## ADSS2 Adenylosuccinate synthetase isozyme 2, Sus scrofa

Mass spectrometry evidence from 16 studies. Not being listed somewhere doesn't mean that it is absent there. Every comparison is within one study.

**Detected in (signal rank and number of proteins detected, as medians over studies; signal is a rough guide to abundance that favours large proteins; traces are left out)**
- pancreatic ductal organoids | #1100 of 8300 (1 study)
- stomach fundus | #590 of 2400 (1 study)
- endometrium | #1300 of 5100 (1 study)
- ileum | #1000 of 3300 (1 study)
- granulosa cells | #1200 of 4300 (1 study)
- lung | #1500 of 6100 (1 study)
- IPEC-J2 cells | #900 of 2000 (1 study)
- anterior pituitary cells | #1600 of 6400 (1 study)
- cerebral cortex | #1500 of 4600 (1 study)
- pancreas | #1800 of 6500 (2 studies, 1700 to 2000)
- distal colon | #1300 of 3200 (1 study)
- caudate nucleus | #1900 of 5100 (1 study)
- duodenum | #1600 of 3500 (1 study)
- stomach pylorus | #1500 of 3000 (1 study)
- jejunum | #1700 of 3500 (1 study)
- kidney | #1600 of 3300 (1 study)
- IPEC-J2 cells (Sus scrofa with Salmonella enterica) | #1300 of 2100 (1 study)
- proximal colon | #1800 of 3500 (1 study)
- muscle satellite cells | #1700 of 2700 (1 study)
- skeletal muscle | #1800 of 3000 (1 study)
- liver | #3000 of 5600 (1 study)
- lung | #3000 of 4600 (1 study)
- longissimus dorsi muscle | #3400 of 5100 (1 study)

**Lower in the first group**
- differentiated vs proliferating, DMD — satellite cells isolated from skeletal muscle of 3-day-old pigs and expanded in culture — 2.5-fold (n=4)